**Rab-GAP TBC domain-containing protein (TBC1D10A), Gallus gallus**

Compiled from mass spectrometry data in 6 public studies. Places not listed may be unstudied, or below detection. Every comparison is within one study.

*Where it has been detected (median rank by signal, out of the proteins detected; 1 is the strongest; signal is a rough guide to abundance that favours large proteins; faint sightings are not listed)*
- brain | rank 2100 of 6300 (1 study)
- midbrain | rank 2300 of 5800 (1 study)
- chondrogenic micromass culture | rank 3400 of 5900 (1 study)
- DT40 cells | rank 3500 of 6100 (1 study)
- bursa of Fabricius (Gallus gallus with Reticuloendotheliosis virus) | rank 3900 of 5600 (1 study)

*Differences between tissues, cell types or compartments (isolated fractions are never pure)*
- Gallus gallus embryo cells; migrasomes (collagen) vs cell body: 1.8-fold higher (n=3)